**PS 44:0**

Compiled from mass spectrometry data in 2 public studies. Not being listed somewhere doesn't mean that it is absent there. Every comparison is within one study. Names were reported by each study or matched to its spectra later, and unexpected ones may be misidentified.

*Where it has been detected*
* epididymal adipose tissue (Mus musculus): 1 study
* cerebral cortex (Mus musculus): 1 study
* liver (Mus musculus): 1 study
* skeletal muscle (Mus musculus): 1 study

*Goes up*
* aged (112 weeks) vs young (8 weeks) [liver of male C57BL/6J mice]: 2.1-fold (n=5)